== A0A384MTZ1 Cytochrome b-c1 complex subunit Rieske, mitochondrial in Homo sapiens ==

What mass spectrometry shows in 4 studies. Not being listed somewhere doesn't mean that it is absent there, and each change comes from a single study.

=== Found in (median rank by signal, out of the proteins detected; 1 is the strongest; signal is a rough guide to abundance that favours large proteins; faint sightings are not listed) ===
gingival fibroblasts (Homo sapiens with Human alphaherpesvirus 1); no. 720 of 5200 (1 study)
breast; no. 960 of 7300 (1 study)

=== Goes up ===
interferon gamma (M1 polarisation) vs M-CSF-only control — surface proteins of human monocyte-derived macrophages differentiated in culture from CD14+ blood monocytes — 1.6x (n=2)

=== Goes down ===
25 µM mitragynine (24 h) vs DMSO vehicle — human HT-29 colorectal adenocarcinoma cells — 2.5x (n=5)
50 µM mitragynine (24 h) vs DMSO vehicle — human HT-29 colorectal adenocarcinoma cells — 2.1x (n=5)